## MAN2A1 – Alpha-mannosidase, Cavia porcellus

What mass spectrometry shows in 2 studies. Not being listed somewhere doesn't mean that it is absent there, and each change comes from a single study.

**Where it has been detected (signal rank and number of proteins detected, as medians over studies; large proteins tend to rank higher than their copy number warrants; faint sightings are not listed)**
  choroid: rank 2900 of 6700 (1 study)
  sclera: rank 3200 of 6100 (1 study)

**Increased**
  left ventricle free wall of guinea pig hearts | aortic constriction plus isoproterenol heart failure vs sham control | 1.4× (n=4)